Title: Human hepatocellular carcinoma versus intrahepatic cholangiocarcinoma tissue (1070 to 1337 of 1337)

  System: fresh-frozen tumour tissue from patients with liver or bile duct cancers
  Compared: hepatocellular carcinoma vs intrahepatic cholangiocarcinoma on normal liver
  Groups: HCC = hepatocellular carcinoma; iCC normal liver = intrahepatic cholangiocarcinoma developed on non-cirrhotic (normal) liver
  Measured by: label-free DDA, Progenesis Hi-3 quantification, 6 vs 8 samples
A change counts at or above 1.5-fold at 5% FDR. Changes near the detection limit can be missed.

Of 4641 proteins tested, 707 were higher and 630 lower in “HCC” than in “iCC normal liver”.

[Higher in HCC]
  SYAP1: 2.4x, 6/6 agree
  COPG1: 2.4x, 6/6 agree
  PDIA3: 2.4x, 6/6 agree
  PAH: 2.4x, 6/6 agree
  QPCTL: 2.4x, 5/6 agree
  RPL8: 2.4x, 6/6 agree
  BLVRB: 2.4x, 5/6 agree
  FAM210A: 2.4x, 6/6 agree
  SLC39A7: 2.4x, 6/6 agree
  CYB5B: 2.4x, 6/6 agree
  ERP44: 2.4x, 5/6 agree
  RPL13: 2.3x, 5/6 agree
  STIM2: 2.3x, 6/6 agree
  EDEM3: 2.3x, 6/6 agree
  RPS5: 2.3x, 6/6 agree
  AHCY: 2.3x, 6/6 agree
  PABPC4: 2.3x, 6/6 agree
  UNC45A: 2.3x, 5/6 agree
  DNAJC11: 2.3x, 6/6 agree
  HINT2: 2.3x, 6/6 agree
  PC: 2.3x, 6/6 agree
  RPL31: 2.3x, 6/6 agree
  PSMC3: 2.3x, 6/6 agree
  DNAJC16: 2.3x, 6/6 agree
  COASY: 2.3x, 6/6 agree
  AZGP1: 2.3x, 6/6 agree
  UFL1: 2.3x, 5/6 agree
  FAHD2A: 2.3x, 5/6 agree
  TMEM120A: 2.3x, 6/6 agree
  HDLBP: 2.3x, 5/6 agree
  PRKAR2A: 2.3x, 6/6 agree
  SEC23A: 2.2x, 5/6 agree
  CCDC47: 2.2x, 6/6 agree
  MOGS: 2.2x, 5/6 agree
  RETREG3: 2.2x, 6/6 agree
  MET: 2.2x, 6/6 agree
  EDF1: 2.2x, 5/6 agree
  CIRBP: 2.2x, 6/6 agree
  RAD23B: 2.2x, 5/6 agree
  HAGH: 2.2x, 6/6 agree
  SND1: 2.2x, 6/6 agree
  DNAJA1: 2.2x, 6/6 agree
  SLC25A1: 2.2x, 6/6 agree
  MCCC2: 2.2x, 5/6 agree
  OPA1: 2.2x, 6/6 agree
  CXADR: 2.2x, 6/6 agree
  SEPHS2: 2.2x, 6/6 agree
  ALG5: 2.2x, 5/6 agree
  VASN: 2.2x, 6/6 agree
  DBT: 2.2x, 6/6 agree
  AIFM1: 2.2x, 6/6 agree
  TUBB2B: 2.2x, 5/6 agree
  DECR1: 2.2x, 5/6 agree
  LSM7: 2.2x, 5/6 agree
  HACD3: 2.2x, 6/6 agree
  CPT2: 2.2x, 6/6 agree
  SRPRA: 2.2x, 6/6 agree
  NADK2: 2.2x, 5/6 agree
  ADCK5: 2.2x, 6/6 agree
  LPGAT1: 2.2x, 6/6 agree
  CPB1: 2.1x, 6/6 agree
  CLPX: 2.1x, 6/6 agree
  ATAD3A: 2.1x, 6/6 agree
  NUCB1: 2.1x, 5/6 agree
  PSMC1: 2.1x, 6/6 agree
  LYPLA1: 2.1x, 6/6 agree
  AGPAT3: 2.1x, 6/6 agree
  ENPP1: 2.1x, 6/6 agree
  DNPH1: 2.1x, 5/6 agree
  RPS15: 2.1x, 5/6 agree
  ESD: 2.1x, 6/6 agree
  PSMD12: 2.1x, 6/6 agree
  SPRYD4: 2.1x, 6/6 agree
  RHOT1: 2.1x, 5/6 agree
  RPS24: 2.1x, 6/6 agree
  RPN1: 2.1x, 6/6 agree
  PAICS: 2.1x, 6/6 agree
  NBAS: 2x, 5/6 agree
  MDH2: 2x, 6/6 agree
  RPL23A: 2x, 5/6 agree
  ACSL4: 2x, 5/6 agree
  RPLP1: 2x, 5/6 agree
  NDUFA4: 2x, 6/6 agree
  PRKCSH: 2x, 6/6 agree
  FAM162A: 2x, 6/6 agree
  ABCB7: 2x, 6/6 agree
  NUDT5: 2x, 6/6 agree
  FARSA: 2x, 6/6 agree
  HNRNPL: 2x, 6/6 agree
  PSMD4: 2x, 6/6 agree
  LRPAP1: 2x, 6/6 agree
  TOMM20: 2x, 6/6 agree
  CYP20A1: 2x, 6/6 agree
  APOOL: 2x, 5/6 agree
  SUCLG2: 2x, 6/6 agree
  BTF3: 2x, 6/6 agree
  DCAF8: 2x, 6/6 agree
  YBX1: 2x, 6/6 agree
  B4GAT1: 1.9x, 5/6 agree
  ADRM1: 1.9x, 6/6 agree
  LRP1: 1.9x, 6/6 agree
  NPLOC4: 1.9x, 6/6 agree
  HSD17B10: 1.9x, 6/6 agree
  RPS3A: 1.9x, 6/6 agree
  GGH: 1.9x, 5/6 agree
  RPL10: 1.9x, 6/6 agree
  MT-ATP6: 1.9x, 6/6 agree
  RPL26: 1.9x, 6/6 agree
  PON2: 1.9x, 6/6 agree
  PGM3: 1.9x, 6/6 agree
  SURF4: 1.9x, 6/6 agree
  ATP5F1A: 1.9x, 6/6 agree
  CLPTM1: 1.9x, 6/6 agree
  GOSR2: 1.9x, 6/6 agree
  ACLY: 1.9x, 6/6 agree
  ERLIN1: 1.9x, 6/6 agree
  UQCRB: 1.9x, 6/6 agree
  ABCF1: 1.9x, 6/6 agree
  EIF3C: 1.9x, 6/6 agree
  HSPA5: 1.8x, 6/6 agree
  HINT1: 1.8x, 6/6 agree
  UBE4A: 1.8x, 6/6 agree
  TMEM126A: 1.8x, 6/6 agree
  PSMC2: 1.8x, 6/6 agree
  RPS2: 1.8x, 6/6 agree
  PRKAR2B: 1.8x, 6/6 agree
  MDH1: 1.8x, 6/6 agree
  ERP29: 1.8x, 6/6 agree
  NDUFB7: 1.8x, 5/6 agree
  PRKACA: 1.8x, 5/6 agree
  PSMD2: 1.8x, 5/6 agree
  CFL2: 1.8x, 6/6 agree
  IDH2: 1.8x, 6/6 agree
  VAMP7: 1.8x, 5/6 agree
  UQCRQ: 1.8x, 6/6 agree
  UQCRC2: 1.8x, 5/6 agree
  RPS26: 1.8x, 6/6 agree
  RPL30: 1.8x, 5/6 agree
  PSMD13: 1.8x, 6/6 agree
  SAMM50: 1.8x, 6/6 agree
  LMAN2: 1.8x, 6/6 agree
  PEBP1: 1.8x, 6/6 agree
  LONP1: 1.8x, 6/6 agree
  RPS10: 1.8x, 5/6 agree
  DDOST: 1.8x, 6/6 agree
  SCO2: 1.7x, 5/6 agree
  OSBP: 1.7x, 6/6 agree
  TMEM230: 1.7x, 6/6 agree
  EIF2S2: 1.7x, 5/6 agree
  LMAN1: 1.7x, 6/6 agree
  SEL1L: 1.7x, 6/6 agree
  SRP54: 1.7x, 6/6 agree
  STIM1: 1.7x, 6/6 agree
  MTX2: 1.7x, 5/6 agree
  ATP5PO: 1.7x, 6/6 agree
  HADHB: 1.7x, 6/6 agree
  CSNK2A2: 1.7x, 6/6 agree
  PTGES2: 1.7x, 6/6 agree
  TALDO1: 1.7x, 6/6 agree
  SCFD1: 1.7x, 6/6 agree
  RPL23: 1.7x, 6/6 agree
  NDUFS8: 1.7x, 5/6 agree
  SEC61A1: 1.6x, 6/6 agree
  TECR: 1.6x, 6/6 agree
  MESD: 1.6x, 6/6 agree
  PSMD5: 1.6x, 6/6 agree
  HNRNPD: 1.6x, 6/6 agree
  VAPB: 1.6x, 6/6 agree
  ATP5MF: 1.6x, 6/6 agree
  PSMD11: 1.6x, 6/6 agree
  EIF3M: 1.5x, 6/6 agree
  ARMC1: 1.5x, 6/6 agree

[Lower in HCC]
  RAI14: 2.1x, 6/6 agree
  CRYAB: 2.1x, 6/6 agree
  FAM3C: 2.1x, 6/6 agree
  NUP58: 2.1x, 6/6 agree
  PI4K2A: 2.1x, 5/6 agree
  BAK1: 2.1x, 6/6 agree
  CAPG: 2.1x, 6/6 agree
  HLA-DRB1: 2.1x, 6/6 agree
  PDCD10: 2.1x, 6/6 agree
  RSU1: 2.1x, 6/6 agree
  IGHG1: 2.1x, 6/6 agree
  CNN3: 2.1x, 6/6 agree
  RHOG: 2.1x, 6/6 agree
  HDAC1: 2.1x, 6/6 agree
  VAT1: 2.1x, 5/6 agree
  PTGIS: 2.1x, 6/6 agree
  TLN1: 2.1x, 6/6 agree
  MMP2: 2x, 6/6 agree
  SH3GLB1: 2x, 6/6 agree
  RAB31: 2x, 6/6 agree
  SAP18: 2x, 5/6 agree
  LGALS9: 2x, 6/6 agree
  NPM1: 2x, 6/6 agree
  MICU1: 2x, 5/6 agree
  DNAJC10: 2x, 6/6 agree
  EEF1E1: 2x, 6/6 agree
  TGFB1I1: 2x, 6/6 agree
  CCDC6: 2x, 6/6 agree
  SERPINF1: 2x, 6/6 agree
  GNG12: 2x, 6/6 agree
  NIBAN2: 2x, 6/6 agree
  BRI3BP: 2x, 6/6 agree
  POLR2E: 2x, 5/6 agree
  ABCC1: 2x, 6/6 agree
  GPAA1: 2x, 6/6 agree
  ARPC4: 2x, 6/6 agree
  PML: 2x, 6/6 agree
  MARS1: 1.9x, 6/6 agree
  TUBB4A: 1.9x, 6/6 agree
  PIGK: 1.9x, 6/6 agree
  SPTLC1: 1.9x, 6/6 agree
  YWHAH: 1.9x, 6/6 agree
  MATR3: 1.9x, 6/6 agree
  CLIC1: 1.9x, 6/6 agree
  DHX9: 1.9x, 6/6 agree
  ITGB1: 1.9x, 5/6 agree
  NRP1: 1.9x, 6/6 agree
  GET3: 1.9x, 6/6 agree
  SCAMP4: 1.9x, 6/6 agree
  TRIP10: 1.9x, 6/6 agree
  DNAJC13: 1.9x, 6/6 agree
  PPT1: 1.9x, 6/6 agree
  SEPTIN7: 1.9x, 6/6 agree
  MSI2: 1.9x, 6/6 agree
  PPP1CB: 1.9x, 6/6 agree
  TLN2: 1.9x, 6/6 agree
  ARPC3: 1.9x, 6/6 agree
  YIF1B: 1.9x, 6/6 agree
  PLIN3: 1.9x, 6/6 agree
  EMG1: 1.9x, 6/6 agree
  SCAMP2: 1.9x, 5/6 agree
  LEMD3: 1.8x, 6/6 agree
  GPC1: 1.8x, 6/6 agree
  NPEPPS: 1.8x, 6/6 agree
  PRPF19: 1.8x, 6/6 agree
  TPM3: 1.8x, 6/6 agree
  SLC44A2: 1.8x, 6/6 agree
  GALNT1: 1.8x, 6/6 agree
  RBMX: 1.8x, 5/6 agree
  PLS1: 1.8x, 6/6 agree
  CAP1: 1.8x, 6/6 agree
  NAT10: 1.8x, 6/6 agree
  SNRPGP15: 1.8x, 5/6 agree
  LAMC1: 1.8x, 6/6 agree
  AP1G1: 1.8x, 6/6 agree
  RUVBL1: 1.8x, 6/6 agree
  REG1A: 1.7x, 6/6 agree
  SF3B6: 1.7x, 6/6 agree
  COA1: 1.7x, 6/6 agree
  CORO1C: 1.7x, 5/6 agree
  SMU1: 1.7x, 6/6 agree
  S100A10: 1.7x, 6/6 agree
  H1-3: 1.7x, 5/6 agree
  PFN1: 1.7x, 6/6 agree
  IGKC: 1.7x, 6/6 agree
  NUP62: 1.7x, 6/6 agree
  ATP1B3: 1.7x, 6/6 agree
  GNAI3: 1.7x, 6/6 agree
  OGDH: 1.7x, 6/6 agree
  VPS35: 1.7x, 6/6 agree
  GPD2: 1.7x, 6/6 agree
  SNRPD3: 1.6x, 6/6 agree
  CLINT1: 1.6x, 6/6 agree
  SLC3A2: 1.6x, 6/6 agree
  PCBP1: 1.6x, 6/6 agree
  SNRPA1: 1.6x, 6/6 agree